# Zymomonas mobilis ZMO0785 – Putative pre-16S rRNA nuclease [Q5NPF1]

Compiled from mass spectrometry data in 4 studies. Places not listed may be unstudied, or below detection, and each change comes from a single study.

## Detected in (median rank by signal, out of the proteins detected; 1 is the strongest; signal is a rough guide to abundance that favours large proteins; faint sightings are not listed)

  cultured cells  #1100 of 1600 (2 studies)

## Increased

  25% hydrolysate vs minimal medium [Zymomonas mobilis ZM4 cultures grown anaerobically]: 1.5-fold (n=3)
  50% hydrolysate vs minimal medium [Zymomonas mobilis ZM4 cultures grown anaerobically]: 1.7-fold (n=3)
  100% hydrolysate vs minimal medium [Zymomonas mobilis ZM4 cultures grown anaerobically]: 2.2-fold (n=3)

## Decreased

  cellobiose-adapted growth vs glucose growth [cell pellets of Zymomonas mobilis ZM4 expressing Caulobacter crescentus glycosyl hydrolase GH3]: 1.7-fold (n=3)
  cellobiose-adapted growth vs glucose growth [extracellular fraction (culture supernatant) of Zymomonas mobilis ZM4 expressing Caulobacter crescentus glycosyl hydrolase GH3]: 1.6-fold (n=3)